# Effect of Torin 1 on proteins co-purifying with GFP-FAM134B in human U2OS cells

Torin 1 is an ATP-competitive mTOR inhibitor that strongly induces autophagy, including ER-phagy mediated by the receptor FAM134B. GFP-FAM134B was induced with doxycycline in U2OS cells, which were then treated with Torin 1 (250 nM, 6 h) or DMSO vehicle. The tagged receptor was captured with GFP-binding beads to compare its binding partners between the two conditions.

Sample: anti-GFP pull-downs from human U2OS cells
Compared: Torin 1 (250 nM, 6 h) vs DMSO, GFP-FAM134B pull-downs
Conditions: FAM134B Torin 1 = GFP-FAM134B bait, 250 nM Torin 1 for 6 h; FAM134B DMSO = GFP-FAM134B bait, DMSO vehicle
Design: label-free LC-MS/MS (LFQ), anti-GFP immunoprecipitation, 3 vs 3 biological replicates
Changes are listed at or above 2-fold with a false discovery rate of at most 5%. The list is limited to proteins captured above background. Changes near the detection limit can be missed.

Of 1796 proteins tested, none was higher and 4 lower in “FAM134B Torin 1” than in “FAM134B DMSO”.

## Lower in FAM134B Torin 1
gene name	protein id	protein	fold change
GABARAP	O95166	Gamma-aminobutyric acid receptor-associated protein	3.3×
SEC62	Q99442	Translocation protein SEC62	2.6×
REEP3	Q6NUK4	Receptor expression-enhancing protein 3	2.3×
REEP2	Q9BRK0	Receptor expression-enhancing protein 2	2.2×

The proteins passing the test are the ATG8-family protein GABARAP, the ER translocon component SEC62 and the ER-shaping proteins REEP2 and REEP3, all lower after Torin 1. Lysosomal inhibitors were not used in this comparison. Complexes of FAM134B with autophagy proteins that are turned over faster under Torin 1 may therefore be lost by degradation rather than by reduced binding.